Itpr2, Inositol 1,4,5-trisphosphate-gated calcium channel ITPR2 in Rattus norvegicus

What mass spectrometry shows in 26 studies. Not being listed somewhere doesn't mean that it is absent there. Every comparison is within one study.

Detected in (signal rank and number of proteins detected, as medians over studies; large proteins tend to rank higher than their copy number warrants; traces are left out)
- oligodendrocyte precursor cells — #390 of 3400 (1 study)
- NR8383 cells — #1000 of 3700 (2 studies, 910 to 1100)
- spinal cord — #1700 of 6200 (3 studies, 740 to 3300)
- kidney — #1900 of 7300 (3 studies, 1600 to 3800)
- NR8383 macrophages — #910 of 1300 (1 study)
- submandibular gland — #1900 of 4700 (1 study)
- liver — #1700 of 3500 (7 studies, 1400 to 2700)
- trigeminal ganglion — #2200 of 4800 (1 study)
- bone marrow mesenchymal stromal cells — #2900 of 7300 (1 study)
- lateral septum — #2500 of 3800 (1 study)
- cortical neurons — #2800 of 4700 (1 study)
- thymus — #2600 of 3800 (1 study)
- right atrium — #3900 of 5700 (1 study)

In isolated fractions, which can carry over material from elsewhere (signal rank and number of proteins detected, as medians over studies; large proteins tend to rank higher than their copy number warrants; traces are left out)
- liver, microsomes — #830 of 5400 (1 study)

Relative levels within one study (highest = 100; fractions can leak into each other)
- heart 100, skeletal muscle 31, liver 24, brain 18, down to testis 9

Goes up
- MCAO with 14 days reperfusion vs sham [right cerebral cortex of adult rats]: 1.7× (n=4)
- NHE6 knockout vs wild type [hippocampus of 8.5-month-old male rats]: 1.5× (n=7)
- Tbx18 transduction vs GFP transduction [neonatal rat ventricular myocytes in culture]: 1.6× (n=5)

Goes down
- pregnancy (day 18 of gestation) vs non-pregnant [liver of adult female Wistar rats]: 1.6× (n=7)

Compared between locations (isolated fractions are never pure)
- skeletal muscle vs heart [Rattus norvegicus]: 2.6× lower (n=8, technical repeats)